## FAM129A (Protein Niban), Homo sapiens [NIBAN_HUMAN]

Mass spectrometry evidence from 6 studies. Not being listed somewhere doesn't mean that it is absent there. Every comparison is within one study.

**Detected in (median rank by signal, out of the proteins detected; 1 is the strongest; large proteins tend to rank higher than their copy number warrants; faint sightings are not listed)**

  iris — no. 87 of 2800 (1 study)
  LM2 cells — no. 350 of 7400 (1 study)
  OKF6/TERT1 cells — no. 1500 of 4100 (1 study)
  HGEK-16 gingival keratinocytes (Homo sapiens with Aggregatibacter actinomycetemcomitans) — no. 1500 of 3300 (1 study)
  HGEK-16 gingival keratinocytes (Homo sapiens with Aggregatibacter aphrophilus) — no. 1500 of 3300 (1 study)
  HGEK-16 gingival keratinocytes (Homo sapiens with Aggregatibacter aphrophilus with Aggregatibacter actinomycetemcomitans) — no. 1700 of 3300 (1 study)
  HGEK-16 gingival keratinocytes — no. 1700 of 3100 (1 study)
  NALM-6 cells — no. 4700 of 8100 (1 study)

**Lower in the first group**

  colon tissue of patients with metastatic colorectal cancer; primary colorectal carcinoma vs normal adjacent mucosa: 5.4-fold (n=4)